## Small molecules identified in feces of zoo-housed sheep (Ovis aries)

Fresh feces from sheep at a zoological center were suspended in anaerobic buffered saline with glycerol and analysed by untargeted LC–MS/MS. Metabolites were named by library matching of fragment spectra, so the list is short. Sheep are ruminants whose plant diet is fermented by microbes in the rumen before reaching the intestine.

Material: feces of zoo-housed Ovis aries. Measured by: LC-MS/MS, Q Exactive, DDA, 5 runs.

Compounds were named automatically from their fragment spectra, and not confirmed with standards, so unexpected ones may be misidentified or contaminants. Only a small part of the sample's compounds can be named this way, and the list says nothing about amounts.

| Compound | Runs identified in |
| --- | --- |
| 12-Ketolithocholic acid | 5/5 |
| Arginine | 5/5 |
| Enterolactone | 5/5 |
| Glutamic acid | 5/5 |
| Lithocholic acid | 5/5 |
| Loliolide | 5/5 |
| Citrulline | 4/5 |
| Glycocholic acid | 4/5 |
| Thr-Phe | 4/5 |
| Pantothenic acid | 3/5 |
| Val-Tyr | 3/5 |
| Phenylacetylglycine | 2/5 |

Enterolactone and loliolide, both linked to plant material, occur with the bacterial secondary bile acids lithocholic and 12-ketolithocholic acid. Phenylacetylglycine is a conjugate of the microbial phenylalanine breakdown product phenylacetic acid.